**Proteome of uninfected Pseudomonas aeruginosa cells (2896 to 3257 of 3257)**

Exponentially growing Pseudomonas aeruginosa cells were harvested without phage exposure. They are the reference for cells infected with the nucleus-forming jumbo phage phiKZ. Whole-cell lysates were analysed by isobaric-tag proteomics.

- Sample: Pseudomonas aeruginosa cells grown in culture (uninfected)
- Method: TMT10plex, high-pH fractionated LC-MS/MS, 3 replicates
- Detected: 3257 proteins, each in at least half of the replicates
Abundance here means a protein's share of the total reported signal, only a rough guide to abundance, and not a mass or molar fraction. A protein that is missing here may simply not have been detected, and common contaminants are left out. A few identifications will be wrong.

rank	symbol	description	share (ppm)
2896	PA2005	Probable transcriptional regulator	4.4
2897	Q8SDF5	PHIKZ007	4.4
2898	algZ	Alginate biosynthesis protein AlgZ/FimS	4.4
2899	Q8SCX1	PHIKZ191	4.4
2900	pprB	Two-component response regulator PprB	4.4
2901	PA0477	Probable transcriptional regulator	4.4
2902	PA3850	DUF1963 domain-containing protein	4.4
2903	PA3693	Macro domain-containing protein PA3693	4.4
2904	PA5329	4HBT domain-containing protein	4.4
2905	PA0290	Diguanylate cyclase	4.3
2906	PA2692	Probable transcriptional regulator	4.3
2907	PA1062	N-acetyltransferase domain-containing protein	4.3
2908	PA1644	Flavin_Reduct domain-containing protein	4.3
2909	PA2864	DoxX family protein	4.3
2910	PA2609	Thymidine phosphorylase	4.3
2911	hisE	Phosphoribosyl-ATP pyrophosphatase	4.3
2912	endA	DNA-specific endonuclease I	4.3
2913	PA2419	Probable hydrolase	4.2
2914	PA0120	Probable transcriptional regulator	4.2
2915	Q8SDD0	PHIKZ032	4.1
2916	PA1112	GSDH domain-containing protein	4.1
2917	PA1486	Aminopeptidase	4.1
2918	PA5150	Probable short-chain dehydrogenase	4.1
2919	pilD	Prepilin leader peptidase/N-methyltransferase	4.1
2920	PA1139	SCP domain-containing protein	4.1
2921	PA1301	Probable transmembrane sensor	4.1
2922	PA3889	Glycine-betaine-binding protein	4.1
2923	PA1012	Lactamase_B domain-containing protein	4.1
2924	tatB	Sec-independent protein translocase protein TatB	4.1
2925	PA1358	3-dmu-9_3-mt domain-containing protein	4
2926	PA0150	Probable transmembrane sensor	4
2927	cynS	Cyanate hydratase	4
2928	antA	Anthranilate dioxygenase large subunit	4
2929	cynR	Transcriptional regulator CynR	4
2930	PA5515	DUF3301 domain-containing protein	4
2931	PA2836	Probable secretion protein	4
2932	PA5293	Probable transcriptional regulator	4
2933	nhaB	Na(+)/H(+) antiporter NhaB	4
2934	wbpW	Mannose-1-phosphate guanylyltransferase	4
2935	Q8SDC2	PHIKZ040	3.9
2936	mntH1	Divalent metal cation transporter MntH 1	3.9
2937	lpd3	Dihydrolipoyl dehydrogenase 3	3.9
2938	msrB	Peptide methionine sulfoxide reductase MsrB	3.9
2939	Q8SCR7	PHIKZ245	3.9
2940	PA4162	Probable short-chain dehydrogenase	3.9
2941	ivy	Inhibitor of vertebrate lysozyme	3.8
2942	PA5222	DUF4442 domain-containing protein	3.8
2943	PA3854	UPF0213 protein PA3854	3.8
2944	tsi1	Immune protein Tsi1	3.8
2945	PA4849	EI24 domain-containing protein	3.8
2946	PA1331	CBS domain-containing protein	3.8
2947	PA4503	Probable permease of ABC transporter	3.8
2948	PA2043	PseudoU_synth_2 domain-containing protein	3.8
2949	PA3133	Probable transcriptional regulator	3.8
2950	PA4135	Probable transcriptional regulator	3.8
2951	PA3198	Segregation/condensation protein A	3.8
2952	PA1943	N-acetyltransferase domain-containing protein	3.8
2953	PA4543	Purine nucleoside phosphorylase PA4543	3.8
2954	PA2544	N-acetyltransferase domain-containing protein	3.8
2955	PA4677	Dipeptidase	3.7
2956	rcsF	Putative S-adenosylmethionine-dependent methyltransferase RcsF	3.7
2957	PA3860	Probable AMP-binding enzyme	3.7
2958	PA3433	Probable transcriptional regulator	3.7
2959	gtrS	Sensor histidine kinase GtrS	3.7
2960	Q8SCQ5	PHIKZ257	3.7
2961	carR	Response regulator protein CarR	3.7
2962	PA4716	PhzF family phenazine biosynthesis protein	3.7
2963	pvdO	PvdO	3.6
2964	PA1039	UPF0225 protein PA1039	3.6
2965	Q8SD43	PHIKZ119	3.6
2966	PA1418	Probable sodium:solute symport protein	3.6
2967	PA4170	Pyr_redox_2 domain-containing protein	3.6
2968	fan1	Fanconi-associated nuclease 1 homolog	3.6
2969	Q8SD30	PHIKZ132	3.6
2970	PA5196	Zn_protease domain-containing protein	3.6
2971	PA5306	YnbE family lipoprotein	3.6
2972	PA3346	Probable two-component response regulator	3.6
2973	PA4499	Probable transcriptional regulator	3.6
2974	PA4580	NADAR domain-containing protein	3.5
2975	exsE	Type III secretion regulatory protein ExsE	3.5
2976	PA3470	Nudix hydrolase domain-containing protein	3.5
2977	PA0454	FUSC-like domain-containing protein	3.5
2978	PA0179	Probable two-component response regulator	3.5
2979	PA3400	ABC transporter permease	3.4
2980	tpbB	Diguanylate cyclase TpbB	3.4
2981	atuD	Putative citronellyl-CoA dehydrogenase involved in catabolism of citronellol	3.4
2982	PA4219	Uncharacterized protein PA4219	3.4
2983	PA2594	PBPb domain-containing protein	3.4
2984	Q8SCQ8	PHIKZ254	3.4
2985	PA5446	DUF1127 domain-containing protein	3.4
2986	PA2899	Probable transcriptional regulator	3.4
2987	PA4059	Methyltransferase type 12	3.4
2988	PA5137	PBPb domain-containing protein	3.4
2989	PA3535	Probable serine protease	3.4
2990	PA3347	STAS domain-containing protein	3.3
2991	ftsW	Probable peptidoglycan glycosyltransferase FtsW	3.3
2992	PA0333	Epimerase domain-containing protein	3.3
2993	PA0116	HTH hxlR-type domain-containing protein	3.2
2994	wbpZ	D-rhamnosyltransferase WbpZ	3.2
2995	PA0600	Oxygen sensor histidine kinase NreB	3.2
2996	PA0942	Probable transcriptional regulator	3.2
2997	ogt	Methylated-DNA--protein-cysteine methyltransferase	3.2
2998	PA0061	Lipoprotein	3.2
2999	PA2523	Probable two-component response regulator	3.2
3000	bfmS	Histidine kinase	3.2
3001	PA5299	AcetylCoA_hyd_C domain-containing protein	3.1
3002	PA5029	Probable transcriptional regulator	3.1
3003	PA2383	Probable transcriptional regulator	3.1
3004	Q8SCR1	PHIKZ251	3.1
3005	PA4145	Probable transcriptional regulator	3.1
3006	mdcD	Malonate decarboxylase beta subunit	3.1
3007	PA4062	DUF3140 domain-containing protein	3.1
3008	PA1961	Probable transcriptional regulator	3.1
3009	Q8SDF0	PHIKZ012	3
3010	ampDh3	N-acetylmuramoyl-L-alanine amidase	3
3011	Q8SD66	PHIKZ096	3
3012	PA4784	Probable transcriptional regulator	3
3013	PA2565	DUF1641 domain-containing protein	3
3014	PA3632	UPF0033 domain-containing protein	3
3015	PA3995	Probable transcriptional regulator	2.9
3016	PA0358	PlsC domain-containing protein	2.9
3017	PA0267	Response regulator	2.9
3018	PA2029	Helix-turn-helix domain-containing protein	2.9
3019	PA2699	Amidohydro_3 domain-containing protein	2.9
3020	PA4327	Outer membrane assembly lipoprotein YfiO	2.9
3021	PA4577	DksA C4-type domain-containing protein	2.9
3022	PA1438	Sensor protein	2.9
3023	PA0781	TonB-dependent receptor	2.9
3024	recX	Regulatory protein RecX	2.9
3025	PA1050	CdaR family transcriptional regulator	2.9
3026	PA5547	HAD-IB family hydrolase	2.8
3027	pcrD	Type III secretory apparatus protein PcrD	2.8
3028	PA0268	Probable transcriptional regulator	2.8
3029	PA4030	Zinc-dependent peptidase	2.8
3030	PA2026	Uncharacterized protein PA2026	2.8
3031	PA1995	MmcQ/YjbR family DNA-binding protein	2.8
3032	PA4452	STAS domain-containing protein	2.8
3033	PA2855	DUF3379 domain-containing protein	2.8
3034	Q8SCP5	PHIKZ267	2.8
3035	PA3500	Rieske domain-containing protein	2.8
3036	PA3978	Sel1 repeat family protein	2.8
3037	PA2160	Probable glycosyl hydrolase	2.8
3038	PA2127	PAPS_reduct domain-containing protein	2.8
3039	PA1403	Probable transcriptional regulator	2.8
3040	nuoK	NADH-quinone oxidoreductase subunit K	2.7
3041	PA1570	Probable transcriptional regulator	2.7
3042	PA3839	Probable sodium:sulfate symporter	2.7
3043	PA2921	Probable transcriptional regulator	2.7
3044	PA1836	Probable transcriptional regulator	2.7
3045	PA2280	FMN_red domain-containing protein	2.7
3046	PA4795	Peroxiredoxin	2.7
3047	PA3233	Cyclic nucleotide-binding protein	2.7
3048	PA2610	GST C-terminal domain-containing protein	2.7
3049	clsA	Cardiolipin synthase A	2.7
3050	PA4198	Probable AMP-binding enzyme	2.7
3051	folM	Dihydromonapterin reductase, FolM	2.7
3052	PA1196	Probable transcriptional regulator	2.6
3053	PA1402	O-methyltransferase	2.6
3054	PA1241	Probable transcriptional regulator	2.6
3055	PA4987	Probable transcriptional regulator	2.6
3056	fosA	Glutathione transferase FosA	2.6
3057	PA4578	DUF3015 domain-containing protein	2.6
3058	PA4508	Probable transcriptional regulator	2.6
3059	wspC	Probable biofilm formation methyltransferase WspC	2.6
3060	codB	Cytosine permease	2.6
3061	ada	O6-methylguanine-DNA methyltransferase	2.5
3062	opdP	Glycine-glutamate dipeptide porin OpdP	2.5
3063	PA1853	Probable transcriptional regulator	2.5
3064	PA1307	Glutamine amidotransferase type-2 domain-containing protein	2.5
3065	ampC	Beta-lactamase	2.5
3066	PA4802	CN hydrolase domain-containing protein	2.5
3067	Q8SCT8	PHIKZ224	2.5
3068	Q8SD78	PHIKZ084	2.5
3069	ureG	Urease accessory protein UreG	2.5
3070	PA2724	Cyclic nucleotide-binding domain-containing protein	2.5
3071	PA5295	Bifunctional diguanylate cyclase/phosphodiesterase	2.5
3072	PA2721	3-dmu-9_3-mt domain-containing protein	2.5
3073	PA3845	Probable transcriptional regulator	2.5
3074	Q8SCV5	PHIKZ207	2.5
3075	popN	Type III secretion outer membrane protein PopN	2.5
3076	hemD	Uroporphyrinogen-III synthase	2.5
3077	PA4970	Cytoplasmic protein	2.4
3078	PA3071	DUF58 domain-containing protein	2.4
3079	ptrB	Repressor, PtrB	2.4
3080	PA5533	NADH:ubiquinone oxidoreductase	2.4
3081	xerC	Tyrosine recombinase XerC	2.4
3082	PA3454	Probable acyl-CoA thiolase	2.4
3083	PA2167	DUF3182 family protein	2.4
3084	PA4871	DUF2157 domain-containing protein	2.4
3085	uppP	Undecaprenyl-diphosphatase	2.3
3086	PA4077	Probable transcriptional regulator	2.3
3087	PA3067	Probable transcriptional regulator	2.3
3088	PA2469	Probable transcriptional regulator	2.3
3089	PA2122	Fatty acid hydroxylase domain-containing protein	2.3
3090	PA1067	Probable transcriptional regulator	2.3
3091	PA3024	Probable carbohydrate kinase	2.3
3092	xcpP	Type II secretion system protein N	2.3
3093	PA2848	Probable transcriptional regulator	2.2
3094	PA4877	Rho_N domain-containing protein	2.2
3095	pxpA3	5-oxoprolinase subunit A 3	2.2
3096	PA3865	Probable amino acid binding protein	2.2
3097	PA1089	HAD family hydrolase	2.2
3098	PA3669	DUF4340 domain-containing protein	2.2
3099	gnuT	Gluconate permease	2.2
3100	PA5189	Probable transcriptional regulator	2.2
3101	PA1489	FAD/NAD(P)-binding oxidoreductase	2.2
3102	PA4683	Transcriptional regulator	2.2
3103	PA4165	Probable transcriptional regulator	2.2
3104	PA3360	Probable secretion protein	2.2
3105	Q8SD70	PHIKZ092	2.1
3106	Q8SDE9	PHIKZ013	2.1
3107	PA2842	PABS domain-containing protein	2.1
3108	PA2076	Probable transcriptional regulator	2.1
3109	ampR	HTH-type transcriptional activator AmpR	2.1
3110	PA2056	Probable transcriptional regulator	2.1
3111	PA4380	Histidine kinase	2.1
3112	Q8SDF1	PHIKZ011	2.1
3113	PA3056	HTH cro/C1-type domain-containing protein	2.1
3114	PA1730	Circularly permuted type 2 ATP-grasp protein	2.1
3115	Q8SCU7	PHIKZ215	2
3116	atsA	Arylsulfatase	2
3117	Q8SD29	PHIKZ133	2
3118	foxR	Anti-sigma factor FoxR	2
3119	PA0641	Probable bacteriophage protein	2
3120	ohrR	OhrR	2
3121	Q8SCZ2	PHIKZ170	2
3122	Q8SD75	PHIKZ087	2
3123	PA0951	UPF0761 membrane protein PA0951	2
3124	pchR	Regulatory protein PchR	2
3125	PA2260	AP endonuclease	2
3126	pscQ	Translocation protein in type III secretion	2
3127	PA0145	Nucleoside 2-deoxyribosyltransferase	2
3128	PA0097	DUF2169 domain-containing protein	2
3129	PA2558	Protein MgtC	2
3130	PA1875	Probable outer membrane protein	2
3131	PA3599	Probable transcriptional regulator	1.9
3132	PA1578	CrtC domain-containing protein	1.9
3133	PA5520	Tetratricopeptide repeat protein	1.9
3134	PA4887	Probable major facilitator superfamily (MFS) transporter	1.9
3135	PA2430	HlyD_D23 domain-containing protein	1.9
3136	atuB	Putative dehydrogenase involved in catabolism of citronellol	1.9
3137	PA2218	Uncharacterized protein PA2218	1.9
3138	PA1184	Probable transcriptional regulator	1.9
3139	PA1128	Probable transcriptional regulator	1.8
3140	hpcC	5-carboxy-2-hydroxymuconate semialdehyde dehydrogenase	1.8
3141	PA1305	MFS transporter	1.8
3142	PA3757	Probable transcriptional regulator	1.8
3143	PA4345	YceI domain-containing protein	1.8
3144	rbsC	Membrane protein component of ABC ribose transporter	1.8
3145	PA2201	DUF1911 domain-containing protein	1.8
3146	PA0057	Lactamase_B domain-containing protein	1.8
3147	PA1397	Probable two-component response regulator	1.8
3148	PA1224	Probable NAD(P)H dehydrogenase	1.8
3149	PA0217	Probable transcriptional regulator	1.8
3150	PA2417	Probable transcriptional regulator	1.8
3151	Q8SD27	PHIKZ135	1.7
3152	Q8SD82	PHIKZ080	1.7
3153	PA1303	Signal peptidase I	1.7
3154	PA0732	YkuD domain-containing protein	1.7
3155	PA1365	Probable siderophore receptor	1.7
3156	fpvR	FpvR	1.7
3157	PA2033	FAD-binding FR-type domain-containing protein	1.7
3158	PA4436	Probable transcriptional regulator	1.6
3159	PA1595	MFS transporter	1.6
3160	copR	Two-component response regulator, CopR	1.6
3161	pruR	Proline utilization regulator	1.6
3162	nmoR	HTH-type transcriptional regulator NmoR	1.6
3163	PA2270	Probable transcriptional regulator	1.6
3164	PA3283	UPF0276 protein PA3283	1.6
3165	PA3130	4-hydroxybenzoyl-CoA thioesterase	1.6
3166	cbiD	Cobalt-precorrin-5B C(1)-methyltransferase	1.6
3167	PA4048	TIGR02281 family clan AA aspartic protease	1.6
3168	PA3188	Probable permease of ABC sugar transporter	1.6
3169	aprF	Alkaline protease secretion protein AprF	1.6
3170	PA5283	Probable transcriptional regulator	1.5
3171	PA0483	Probable acetyltransferase	1.5
3172	Q8SD13	PHIKZ149	1.5
3173	PA4347	Beta-lactamase domain-containing protein	1.5
3174	L7SZ40	PHIKZ286.1	1.5
3175	vgrG2b	Type VI secretion system spike protein VgrG2b	1.5
3176	PA1141	Probable transcriptional regulator	1.5
3177	PA1628	Probable 3-hydroxyacyl-CoA dehydrogenase	1.5
3178	tauD	Taurine dioxygenase	1.4
3179	PA2918	Probable short-chain dehydrogenase	1.4
3180	PA2126	ParB domain-containing protein	1.4
3181	catA	Catechol 1,2-dioxygenase	1.4
3182	PA0380	Sulfur carrier protein ThiS	1.4
3183	Q8SCQ7	PHIKZ255	1.4
3184	pirA	Ferric enterobactin receptor PirA	1.4
3185	PA4188	4-hydroxy-tetrahydrodipicolinate synthase	1.4
3186	PA5157	Probable transcriptional regulator	1.4
3187	PA3606	tRNA-uridine aminocarboxypropyltransferase	1.4
3188	PA3073	VWFA domain-containing protein	1.4
3189	hmuV	Hemin import ATP-binding protein HmuV	1.4
3190	PA1383	Choice-of-anchor A family protein	1.4
3191	PA0270	Cupin_2 domain-containing protein	1.3
3192	PA1160	DUF3145 domain-containing protein	1.3
3193	carP	Calcium-regulated beta-propeller protein CarP	1.3
3194	PA2067	Probable hydrolase	1.3
3195	rnfG	Ion-translocating oxidoreductase complex subunit G	1.3
3196	fabH	Beta-ketoacyl-[acyl-carrier-protein] synthase III	1.3
3197	PA4401	Probable glutathione S-transferase	1.3
3198	dhcR	DhcR, transcriptional regulator	1.3
3199	PA1625	AI-2E family transporter	1.3
3200	PA0564	Probable transcriptional regulator	1.3
3201	mdcA	Malonate decarboxylase alpha subunit	1.3
3202	pqqF	Coenzyme PQQ synthesis protein F	1.3
3203	PA3119	Methyltransf_11 domain-containing protein	1.3
3204	PA3025	Probable FAD-dependent glycerol-3-phosphate dehydrogenase	1.2
3205	atuE	Putative isohexenylglutaconyl-CoA hydratase	1.2
3206	PA4651	Probable pili assembly chaperone	1.2
3207	PA4591	HlyD_D23 domain-containing protein	1.2
3208	PA1808	Probable permease of ABC transporter	1.2
3209	PA2203	Probable amino acid permease	1.2
3210	cobM	Precorrin-4 C(11)-methyltransferase	1.2
3211	xcpX	Type II secretion system protein K	1.2
3212	PA5062	Polyhydroxyalkanoic acid system protein	1.2
3213	PA3321	Probable transcriptional regulator	1.2
3214	PA3035	Probable glutathione S-transferase	1.1
3215	pscB	Type III export apparatus protein	1.1
3216	PA4913	Amino acid binding protein	1.1
3217	PA3568	Uncharacterized protein PA3568	1.1
3218	tatC	Sec-independent protein translocase protein TatC	1.1
3219	PA4331	Probable ferredoxin reductase	1.1
3220	Q8SDB7	PHIKZ045	1.1
3221	Q8SCY7	Capsid maturation protease	1.1
3222	phaC2	Poly(3-hydroxyalkanoic acid) synthase 2	1
3223	PA2718	Probable transcriptional regulator	1
3224	PA4288	Probable transcriptional regulator	1
3225	PA1328	Probable transcriptional regulator	1
3226	Q8SD35	PHIKZ127	1
3227	PA0233	Probable transcriptional regulator	1
3228	bfmR	BfmR	0.99
3229	PA4330	Probable enoyl-CoA hydratase/isomerase	0.99
3230	PA3018	Helitron_like_N domain-containing protein	0.96
3231	pqsE	2-aminobenzoylacetyl-CoA thioesterase	0.95
3232	PA0027	PpiC domain-containing protein	0.89
3233	pscD	Type III export protein PscD	0.87
3234	PA2066	DUF218 domain-containing protein	0.85
3235	PA3508	Probable transcriptional regulator	0.85
3236	Q8SCS2	PHIKZ240	0.83
3237	PA4435	Probable acyl-CoA dehydrogenase	0.81
3238	PA3241	PNPLA domain-containing protein	0.81
3239	PA0369	APH domain-containing protein	0.8
3240	PA2524	Sensor protein	0.76
3241	PA3343	GGDEF domain-containing protein	0.73
3242	spuA	Probable glutamine amidotransferase	0.71
3243	Q8SCP6	PHIKZ266	0.71
3244	PA5144	N-acetyltransferase domain-containing protein	0.68
3245	queG	Epoxyqueuosine reductase	0.65
3246	phnN	Ribose 1,5-bisphosphate phosphokinase PhnN	0.64
3247	PA5122	DUF4124 domain-containing protein	0.61
3248	phnX	Phosphonoacetaldehyde hydrolase	0.58
3249	PA4781	Cyclic di-GMP phosphodiesterase PA4781	0.53
3250	PA1395	Lipoprotein	0.53
3251	phnW	2-aminoethylphosphonate--pyruvate transaminase	0.49
3252	PA3269	Probable transcriptional regulator	0.48
3253	PA0193	TauD domain-containing protein	0.41
3254	PA1753	Usp domain-containing protein	0.4
3255	PA4975	NAD(P)H quinone oxidoreductase	0.38
3256	PA1536	UPF0167 protein PA1536	0.37
3257	Q8SCU0	PHIKZ222	0.19